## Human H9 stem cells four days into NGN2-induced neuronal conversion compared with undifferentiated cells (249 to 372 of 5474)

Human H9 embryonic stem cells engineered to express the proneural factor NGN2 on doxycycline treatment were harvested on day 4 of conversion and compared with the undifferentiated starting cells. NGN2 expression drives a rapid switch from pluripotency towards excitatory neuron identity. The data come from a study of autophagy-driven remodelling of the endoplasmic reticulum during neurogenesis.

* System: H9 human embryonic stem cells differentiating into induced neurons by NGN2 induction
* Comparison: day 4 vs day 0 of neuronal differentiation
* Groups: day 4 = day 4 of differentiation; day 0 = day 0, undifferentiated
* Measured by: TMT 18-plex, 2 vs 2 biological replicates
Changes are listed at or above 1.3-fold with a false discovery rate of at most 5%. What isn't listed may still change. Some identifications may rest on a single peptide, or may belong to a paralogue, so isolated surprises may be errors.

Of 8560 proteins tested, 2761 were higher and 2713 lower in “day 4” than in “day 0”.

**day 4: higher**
{"gene": "ANKRD44", "description": "Serine/threonine-protein phosphatase 6 regulatory ankyrin repeat subunit B", "factor": "7.7-fold", "consistent_replicates": "2/2", "q": "2e-07"}
{"gene": "MAP1A", "description": "Microtubule-associated protein 1A", "factor": "7.7-fold", "consistent_replicates": "2/2", "q": "1e-09"}
{"gene": "DENND2B", "description": "DENN domain-containing protein 2B", "factor": "7.7-fold", "consistent_replicates": "2/2", "q": "1e-09"}
{"gene": "PDE1A", "description": "Dual specificity calcium/calmodulin-dependent 3',5'-cyclic nucleotide phosphodiesterase 1A", "factor": "7.7-fold", "consistent_replicates": "2/2", "q": "5e-09"}
{"gene": "CRACD", "description": "Capping protein-inhibiting regulator of actin dynamics", "factor": "7.6-fold", "consistent_replicates": "2/2", "q": "8e-09"}
{"gene": "PGAM2", "description": "Phosphoglycerate mutase 2", "factor": "7.6-fold", "consistent_replicates": "2/2", "q": "4e-09"}
{"gene": "ELOVL2", "description": "Very long chain fatty acid elongase 2", "factor": "7.6-fold", "consistent_replicates": "2/2", "q": "3e-08"}
{"gene": "TAGLN3", "description": "Transgelin-3", "factor": "7.5-fold", "consistent_replicates": "2/2", "q": "4e-07"}
{"gene": "BHMT", "description": "Betaine--homocysteine S-methyltransferase 1", "factor": "7.5-fold", "consistent_replicates": "2/2", "q": "6e-08"}
{"gene": "STBD1", "description": "Starch-binding domain-containing protein 1", "factor": "7.5-fold", "consistent_replicates": "2/2", "q": "6e-09"}
{"gene": "DACH1", "description": "Dachshund homolog 1", "factor": "7.5-fold", "consistent_replicates": "2/2", "q": "5e-08"}
{"gene": "LIMCH1", "description": "LIM and calponin homology domains-containing protein 1", "factor": "7.4-fold", "consistent_replicates": "2/2", "q": "2e-08"}
{"gene": "TPPP", "description": "Tubulin polymerization-promoting protein", "factor": "7.4-fold", "consistent_replicates": "2/2", "q": "1e-08"}
{"gene": "SYNPO", "description": "Synaptopodin", "factor": "7.4-fold", "consistent_replicates": "2/2", "q": "2e-08"}
{"gene": "XIRP1", "description": "Xin actin-binding repeat-containing protein 1", "factor": "7.4-fold", "consistent_replicates": "2/2", "q": "8e-08"}
{"gene": "GAA", "description": "Lysosomal alpha-glucosidase", "factor": "7.4-fold", "consistent_replicates": "2/2", "q": "1e-09"}
{"gene": "CDKN1B", "description": "Cyclin-dependent kinase inhibitor 1B", "factor": "7.4-fold", "consistent_replicates": "2/2", "q": "4e-07"}
{"gene": "CES2", "description": "Cocaine esterase", "factor": "7.3-fold", "consistent_replicates": "2/2", "q": "4e-08"}
{"gene": "ABCA5", "description": "Cholesterol transporter ABCA5", "factor": "7.2-fold", "consistent_replicates": "2/2", "q": "1e-09"}
{"gene": "CPE", "description": "Carboxypeptidase E", "factor": "7.1-fold", "consistent_replicates": "2/2", "q": "2e-09"}
{"gene": "RFTN2", "description": "Raftlin-2", "factor": "7.1-fold", "consistent_replicates": "2/2", "q": "7e-09"}
{"gene": "PURA", "description": "Transcriptional activator protein Pur-alpha", "factor": "7.1-fold", "consistent_replicates": "2/2", "q": "9e-09"}
{"gene": "NR2F1", "description": "COUP transcription factor 1", "factor": "7.1-fold", "consistent_replicates": "2/2", "q": "1e-07"}
{"gene": "RTN4RL2", "description": "Reticulon-4 receptor-like 2", "factor": "7-fold", "consistent_replicates": "2/2", "q": "1e-08"}
{"gene": "CD99L2", "description": "CD99 antigen-like protein 2", "factor": "7-fold", "consistent_replicates": "2/2", "q": "3e-09"}
{"gene": "HOMER3", "description": "Homer protein homolog 3", "factor": "7-fold", "consistent_replicates": "2/2", "q": "1e-09"}
{"gene": "GALNT9", "description": "Polypeptide N-acetylgalactosaminyltransferase 9", "factor": "7-fold", "consistent_replicates": "2/2", "q": "8e-07"}
{"gene": "SLC25A20", "description": "Mitochondrial carnitine/acylcarnitine carrier protein", "factor": "7-fold", "consistent_replicates": "2/2", "q": "2e-09"}
{"gene": "SETBP1", "description": "SET-binding protein", "factor": "6.9-fold", "consistent_replicates": "2/2", "q": "1e-08"}
{"gene": "SCD5", "description": "Stearoyl-CoA desaturase 5", "factor": "6.9-fold", "consistent_replicates": "2/2", "q": "7e-06"}
{"gene": "HSD17B8", "description": "(3R)-3-hydroxyacyl-CoA dehydrogenase", "factor": "6.8-fold", "consistent_replicates": "2/2", "q": "2e-09"}
{"gene": "SHD", "description": "SH2 domain-containing adapter protein D", "factor": "6.8-fold", "consistent_replicates": "2/2", "q": "6e-08"}
{"gene": "HPCA", "description": "Neuron-specific calcium-binding protein hippocalcin", "factor": "6.8-fold", "consistent_replicates": "2/2", "q": "4e-09"}
{"gene": "SCRN3", "description": "Secernin-3", "factor": "6.8-fold", "consistent_replicates": "2/2", "q": "2e-09"}
{"gene": "TRPV4", "description": "Transient receptor potential cation channel subfamily V member 4", "factor": "6.8-fold", "consistent_replicates": "2/2", "q": "8e-08"}
{"gene": "NR2F2", "description": "COUP transcription factor 2", "factor": "6.7-fold", "consistent_replicates": "2/2", "q": "1e-07"}
{"gene": "ARHGAP9", "description": "Rho GTPase-activating protein 9", "factor": "6.7-fold", "consistent_replicates": "2/2", "q": "1e-08"}
{"gene": "NEUROD4", "description": "Neurogenic differentiation factor 4", "factor": "6.7-fold", "consistent_replicates": "2/2", "q": "1e-07"}
{"gene": "CADM2", "description": "Cell adhesion molecule 2", "factor": "6.7-fold", "consistent_replicates": "2/2", "q": "1e-07"}
{"gene": "TMEM169", "description": "Transmembrane protein 169", "factor": "6.7-fold", "consistent_replicates": "2/2", "q": "5e-07"}
{"gene": "DLL3", "description": "Delta-like protein 3", "factor": "6.7-fold", "consistent_replicates": "2/2", "q": "3e-08"}
{"gene": "CNRIP1", "description": "CB1 cannabinoid receptor-interacting protein 1", "factor": "6.6-fold", "consistent_replicates": "2/2", "q": "8e-09"}
{"gene": "SYTL1", "description": "Synaptotagmin-like protein 1", "factor": "6.6-fold", "consistent_replicates": "2/2", "q": "5e-07"}
{"gene": "DCLK2", "description": "Serine/threonine-protein kinase DCLK2", "factor": "6.5-fold", "consistent_replicates": "2/2", "q": "4e-08"}
{"gene": "ARHGEF17", "description": "Rho guanine nucleotide exchange factor 17", "factor": "6.5-fold", "consistent_replicates": "2/2", "q": "1e-09"}
{"gene": "TRAF3", "description": "TNF receptor-associated factor 3", "factor": "6.5-fold", "consistent_replicates": "2/2", "q": "6e-09"}
{"gene": "DSG3", "description": "Desmoglein-3", "factor": "6.5-fold", "consistent_replicates": "2/2", "q": "9e-08"}
{"gene": "ABAT", "description": "4-aminobutyrate aminotransferase, mitochondrial", "factor": "6.5-fold", "consistent_replicates": "2/2", "q": "2e-09"}
{"gene": "CHN2", "description": "Beta-chimaerin", "factor": "6.5-fold", "consistent_replicates": "2/2", "q": "4e-08"}
{"gene": "SMPD1", "description": "Sphingomyelin phosphodiesterase", "factor": "6.4-fold", "consistent_replicates": "2/2", "q": "4e-09"}
{"gene": "RBP1", "description": "Retinol-binding protein 1", "factor": "6.4-fold", "consistent_replicates": "2/2", "q": "9e-09"}
{"gene": "CORO2B", "description": "Coronin-2B", "factor": "6.4-fold", "consistent_replicates": "2/2", "q": "3e-09"}
{"gene": "PPP1R18", "description": "Phostensin", "factor": "6.4-fold", "consistent_replicates": "2/2", "q": "1e-06"}
{"gene": "SESN3", "description": "Sestrin-3", "factor": "6.4-fold", "consistent_replicates": "2/2", "q": "2e-08"}
{"gene": "XKR7", "description": "XK-related protein 7", "factor": "6.4-fold", "consistent_replicates": "2/2", "q": "5e-07"}
{"gene": "DET1", "description": "DET1 homolog", "factor": "6.3-fold", "consistent_replicates": "2/2", "q": "1e-09"}
{"gene": "FUCA1", "description": "Tissue alpha-L-fucosidase", "factor": "6.3-fold", "consistent_replicates": "2/2", "q": "2e-09"}
{"gene": "AHNAK", "description": "Neuroblast differentiation-associated protein AHNAK", "factor": "6.3-fold", "consistent_replicates": "2/2", "q": "1e-09"}
{"gene": "CD99", "description": "CD99 antigen", "factor": "6.3-fold", "consistent_replicates": "2/2", "q": "2e-07"}
{"gene": "MELTF", "description": "Melanotransferrin", "factor": "6.3-fold", "consistent_replicates": "2/2", "q": "4e-08"}
{"gene": "SVOP", "description": "Synaptic vesicle 2-related protein", "factor": "6.3-fold", "consistent_replicates": "2/2", "q": "6e-06"}
{"gene": "CSPG4", "description": "Chondroitin sulfate proteoglycan 4", "factor": "6.3-fold", "consistent_replicates": "2/2", "q": "1e-08"}

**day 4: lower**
{"gene": "MAPK6", "protein_name": "Mitogen-activated protein kinase 6", "factor": "7.1-fold", "consistent_replicates": "2/2", "q": "1e-09"}
{"gene": "PLAAT3", "protein_name": "Phospholipase A and acyltransferase 3", "factor": "7.1-fold", "consistent_replicates": "2/2", "q": "2e-07"}
{"gene": "AURKA", "protein_name": "Aurora kinase A", "factor": "7.1-fold", "consistent_replicates": "2/2", "q": "2e-08"}
{"gene": "NLGN3", "protein_name": "Neuroligin-3", "factor": "7-fold", "consistent_replicates": "2/2", "q": "6e-09"}
{"gene": "CXADR", "protein_name": "Coxsackievirus and adenovirus receptor", "factor": "7-fold", "consistent_replicates": "2/2", "q": "1e-09"}
{"gene": "SLC19A2", "protein_name": "Thiamine transporter 1", "factor": "7-fold", "consistent_replicates": "2/2", "q": "4e-07"}
{"gene": "FGF2", "protein_name": "Fibroblast growth factor 2", "factor": "7-fold", "consistent_replicates": "2/2", "q": "4e-08"}
{"gene": "ADGRB1", "protein_name": "Adhesion G protein-coupled receptor B1", "factor": "7-fold", "consistent_replicates": "2/2", "q": "3e-08"}
{"gene": "ZNF836", "protein_name": "Zinc finger protein 836", "factor": "7-fold", "consistent_replicates": "2/2", "q": "1e-06"}
{"gene": "MAT1A", "protein_name": "S-adenosylmethionine synthase isoform type-1", "factor": "6.9-fold", "consistent_replicates": "2/2", "q": "3e-07"}
{"gene": "COA6", "protein_name": "Cytochrome c oxidase assembly factor 6 homolog", "factor": "6.9-fold", "consistent_replicates": "2/2", "q": "1e-06"}
{"gene": "HSD11B2", "protein_name": "11-beta-hydroxysteroid dehydrogenase type 2", "factor": "6.8-fold", "consistent_replicates": "2/2", "q": "2e-09"}
{"gene": "YEATS4", "protein_name": "YEATS domain-containing protein 4", "factor": "6.8-fold", "consistent_replicates": "2/2", "q": "7e-08"}
{"gene": "GPATCH4", "protein_name": "G patch domain-containing protein 4", "factor": "6.7-fold", "consistent_replicates": "2/2", "q": "2e-09"}
{"gene": "EIF2AK2", "protein_name": "Interferon-induced, double-stranded RNA-activated protein kinase", "factor": "6.7-fold", "consistent_replicates": "2/2", "q": "6e-09"}
{"gene": "CCDC61", "protein_name": "Centrosomal protein CCDC61", "factor": "6.7-fold", "consistent_replicates": "2/2", "q": "3e-07"}
{"gene": "HMOX1", "protein_name": "Heme oxygenase 1", "factor": "6.7-fold", "consistent_replicates": "2/2", "q": "2e-09"}
{"gene": "CDCA7L", "protein_name": "Cell division cycle-associated 7-like protein", "factor": "6.6-fold", "consistent_replicates": "2/2", "q": "2e-09"}
{"gene": "CNN1", "protein_name": "Calponin-1", "factor": "6.3-fold", "consistent_replicates": "2/2", "q": "7e-08"}
{"gene": "SORL1", "protein_name": "Sortilin-related receptor", "factor": "6.3-fold", "consistent_replicates": "2/2", "q": "1e-09"}
{"gene": "PAWR", "protein_name": "PRKC apoptosis WT1 regulator protein", "factor": "6.3-fold", "consistent_replicates": "2/2", "q": "2e-09"}
{"gene": "LRATD2", "protein_name": "Protein LRATD2", "factor": "6.2-fold", "consistent_replicates": "2/2", "q": "2e-07"}
{"gene": "VAT1L", "protein_name": "Synaptic vesicle membrane protein VAT-1 homolog-like", "factor": "6.2-fold", "consistent_replicates": "2/2", "q": "3e-09"}
{"gene": "NOLC1", "protein_name": "Nucleolar and coiled-body phosphoprotein 1", "factor": "6.2-fold", "consistent_replicates": "2/2", "q": "2e-08"}
{"gene": "AFAP1L2", "protein_name": "Actin filament-associated protein 1-like 2", "factor": "6.2-fold", "consistent_replicates": "2/2", "q": "1e-07"}
{"gene": "SMPDL3B", "protein_name": "Acid sphingomyelinase-like phosphodiesterase 3b", "factor": "6.2-fold", "consistent_replicates": "2/2", "q": "1e-09"}
{"gene": "ZNF93", "protein_name": "Zinc finger protein 93", "factor": "6.2-fold", "consistent_replicates": "2/2", "q": "7e-09"}
{"gene": "ANXA1", "protein_name": "Annexin A1", "factor": "6.1-fold", "consistent_replicates": "2/2", "q": "2e-09"}
{"gene": "TAPBP", "protein_name": "Tapasin", "factor": "6.1-fold", "consistent_replicates": "2/2", "q": "2e-08"}
{"gene": "FHIP1A", "protein_name": "FHF complex subunit HOOK-interacting protein 1A", "factor": "6.1-fold", "consistent_replicates": "2/2", "q": "1e-08"}
{"gene": "NLRP2", "protein_name": "NACHT, LRR and PYD domains-containing protein 2", "factor": "6.1-fold", "consistent_replicates": "2/2", "q": "1e-09"}
{"gene": "FAM83D", "protein_name": "Protein FAM83D", "factor": "6-fold", "consistent_replicates": "2/2", "q": "9e-09"}
{"gene": "SEL1L3", "protein_name": "Protein sel-1 homolog 3", "factor": "6-fold", "consistent_replicates": "2/2", "q": "2e-08"}
{"gene": "B3GALT1", "protein_name": "Beta-1,3-galactosyltransferase 1", "factor": "6-fold", "consistent_replicates": "2/2", "q": "6e-07"}
{"gene": "JPH1", "protein_name": "Junctophilin-1", "factor": "6-fold", "consistent_replicates": "2/2", "q": "5e-08"}
{"gene": "SLC39A14", "protein_name": "Metal cation symporter ZIP14", "factor": "5.9-fold", "consistent_replicates": "2/2", "q": "5e-09"}
{"gene": "HMMR", "protein_name": "Hyaluronan mediated motility receptor", "factor": "5.9-fold", "consistent_replicates": "2/2", "q": "1e-09"}
{"gene": "PLXDC2", "protein_name": "Plexin domain-containing protein 2", "factor": "5.9-fold", "consistent_replicates": "2/2", "q": "5e-09"}
{"gene": "RPL22L1", "protein_name": "Ribosomal protein eL22-like", "factor": "5.9-fold", "consistent_replicates": "2/2", "q": "4e-09"}
{"gene": "MAP7", "protein_name": "Ensconsin", "factor": "5.9-fold", "consistent_replicates": "2/2", "q": "2e-09"}
{"gene": "ADCY2", "protein_name": "Adenylate cyclase type 2", "factor": "5.8-fold", "consistent_replicates": "2/2", "q": "1e-08"}
{"gene": "ARHGEF16", "protein_name": "Rho guanine nucleotide exchange factor 16", "factor": "5.8-fold", "consistent_replicates": "2/2", "q": "2e-09"}
{"gene": "LIN28A", "protein_name": "Protein lin-28 homolog A", "factor": "5.8-fold", "consistent_replicates": "2/2", "q": "4e-09"}
{"gene": "COCH", "protein_name": "Cochlin", "factor": "5.8-fold", "consistent_replicates": "2/2", "q": "1e-07"}
{"gene": "FOXA3", "protein_name": "Hepatocyte nuclear factor 3-gamma", "factor": "5.8-fold", "consistent_replicates": "2/2", "q": "1e-05"}
{"gene": "IFITM3", "protein_name": "Interferon-induced transmembrane protein 3", "factor": "5.7-fold", "consistent_replicates": "2/2", "q": "2e-08"}
{"gene": "APOL2", "protein_name": "Apolipoprotein L2", "factor": "5.7-fold", "consistent_replicates": "2/2", "q": "3e-07"}
{"gene": "L1RE1", "protein_name": "LINE-1 retrotransposable element ORF1 protein", "factor": "5.7-fold", "consistent_replicates": "2/2", "q": "2e-09"}
{"gene": "ANKRD10", "protein_name": "Ankyrin repeat domain-containing protein 10", "factor": "5.7-fold", "consistent_replicates": "2/2", "q": "5e-09"}
{"gene": "VLDLR", "protein_name": "Very low-density lipoprotein receptor", "factor": "5.7-fold", "consistent_replicates": "2/2", "q": "2e-08"}
{"gene": "B4GALT5", "protein_name": "Beta-1,4-galactosyltransferase 5", "factor": "5.7-fold", "consistent_replicates": "2/2", "q": "2e-09"}
{"gene": "GFPT2", "protein_name": "Glutamine--fructose-6-phosphate aminotransferase [isomerizing] 2", "factor": "5.7-fold", "consistent_replicates": "2/2", "q": "2e-09"}
{"gene": "TK1", "protein_name": "Thymidine kinase, cytosolic", "factor": "5.7-fold", "consistent_replicates": "2/2", "q": "6e-09"}
{"gene": "TAP2", "protein_name": "Antigen peptide transporter 2", "factor": "5.6-fold", "consistent_replicates": "2/2", "q": "2e-09"}
{"gene": "PDE5A", "protein_name": "cGMP-specific 3',5'-cyclic phosphodiesterase", "factor": "5.6-fold", "consistent_replicates": "2/2", "q": "2e-09"}
{"gene": "HTATIP2", "protein_name": "Protein HTATIP2", "factor": "5.6-fold", "consistent_replicates": "2/2", "q": "2e-09"}
{"gene": "PHC1", "protein_name": "Polyhomeotic-like protein 1", "factor": "5.6-fold", "consistent_replicates": "2/2", "q": "2e-09"}
{"gene": "ST6GAL1", "protein_name": "Beta-galactoside alpha-2,6-sialyltransferase 1", "factor": "5.6-fold", "consistent_replicates": "2/2", "q": "2e-07"}
{"gene": "TNFAIP2", "protein_name": "Tumor necrosis factor alpha-induced protein 2", "factor": "5.5-fold", "consistent_replicates": "2/2", "q": "8e-09"}
{"gene": "PTGIS", "protein_name": "Prostacyclin synthase", "factor": "5.5-fold", "consistent_replicates": "2/2", "q": "3e-09"}
{"gene": "CDCA5", "protein_name": "Sororin", "factor": "5.5-fold", "consistent_replicates": "2/2", "q": "2e-07"}
{"gene": "LDLR", "protein_name": "Low-density lipoprotein receptor", "factor": "5.4-fold", "consistent_replicates": "2/2", "q": "3e-08"}